# EPS15 EPS15 protein in Bos taurus

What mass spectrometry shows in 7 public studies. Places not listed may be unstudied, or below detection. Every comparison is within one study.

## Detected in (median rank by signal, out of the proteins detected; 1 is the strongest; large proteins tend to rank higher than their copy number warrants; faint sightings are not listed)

- arcuate nucleus	#740 of 4300 (1 study)
- 4-6 cell embryo	#570 of 1600 (1 study)
- testis	#1100 of 4400 (1 study)
- blastocyst	#790 of 2000 (1 study)
- milk somatic cells	#1000 of 1500 (1 study)
- kidney	#1900 of 5200 (1 study)
- submandibular gland	#2000 of 3100 (1 study)
- MDBK cells	#2200 of 3100 (1 study)
- MDBK cells (Bos taurus with Caprine alphaherpesvirus 1)	#2200 of 3100 (1 study)